# EHD4 (EH domain containing 4) in Equus caballus [F6SZJ2]

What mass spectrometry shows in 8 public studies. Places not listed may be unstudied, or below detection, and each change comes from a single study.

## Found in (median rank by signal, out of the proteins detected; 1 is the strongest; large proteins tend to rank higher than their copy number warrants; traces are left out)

* right ventricle [no. 500 of 4600 (1 study)]
* synovial fluid [no. 320 of 670 (1 study)]
* deep digital flexor tendon [no. 810 of 3900 (1 study)]
* superficial digital flexor tendon [no. 880 of 4600 (1 study)]
* left ventricle [no. 820 of 3600 (2 studies, 430 to 1200)]
* common digital extensor tendon [no. 860 of 3800 (1 study)]
* right atrium [no. 900 of 3900 (2 studies, 400 to 1400)]
* myofibroblasts [no. 860 of 3200 (1 study)]
* articular cartilage [no. 870 of 3000 (1 study)]
* left atrium [no. 1000 of 3100 (3 studies, 420 to 1400)]
* endometrium [no. 1300 of 2000 (1 study)]